## Bifocal, isoform F (bif) in Drosophila melanogaster [M9PHA0]

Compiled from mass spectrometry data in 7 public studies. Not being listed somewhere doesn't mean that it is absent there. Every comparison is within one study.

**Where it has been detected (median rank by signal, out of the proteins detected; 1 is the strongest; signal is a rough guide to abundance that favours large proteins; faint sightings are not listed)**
* testis; rank 650 of 5700 (1 study)
* head; rank 2200 of 5300 (3 studies, 2000 to 2600)
* S2R+ cells; rank 2300 of 4200 (1 study)
* prepupa; rank 3200 of 6900 (1 study)
* larva; rank 3400 of 5000 (1 study)

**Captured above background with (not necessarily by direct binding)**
* MIM-Emerald pull-down vs yw control pull-down — anti-GFP pull-downs from salivary glands of third instar Drosophila melanogaster larvae — 5.8× (n=4)